## Caenorhabditis elegans cnb-1 – Protein phosphatase 2B regulatory subunit cnb-1

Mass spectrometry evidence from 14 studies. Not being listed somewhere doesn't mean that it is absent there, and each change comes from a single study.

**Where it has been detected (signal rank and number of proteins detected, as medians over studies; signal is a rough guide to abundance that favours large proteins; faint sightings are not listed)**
- young adult | rank 1200 of 4900 (1 study)
- dauer larva | rank 1400 of 3100 (1 study)
- larva | rank 1500 of 3300 (1 study)
- whole animal | rank 2300 of 6000 (1 study)
- whole organism | rank 2400 of 5100 (3 studies, 2100 to 2600)
- whole body | rank 2600 of 5100 (5 studies, 610 to 3900)
- L4 larva | rank 3800 of 6000 (1 study)

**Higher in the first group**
- whole adult C. elegans worms; daf-2(e1370) vs wild type, both at day 15 of adulthood: 2.1-fold (n=4)

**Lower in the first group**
- single whole adult Caenorhabditis elegans worms; adult day 10 vs adult day 5: 1.5-fold (n=10)
- whole adult C. elegans worms; day 15 vs day 1 of adulthood, wild type: 1.7-fold (n=4)

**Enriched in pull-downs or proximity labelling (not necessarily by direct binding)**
- antiserum co-immunoprecipitations from lysate of mixed-stage Caenorhabditis elegans worms; Sip1 pull-down vs pre-immune serum control, at 20 °C: quantified only in Sip1 20 °C (n=3)
- antiserum co-immunoprecipitations from lysate of mixed-stage Caenorhabditis elegans worms; Hsp16.2 pull-down vs pre-immune serum control, at 20 °C: quantified only in Hsp16.2 20 °C (n=3)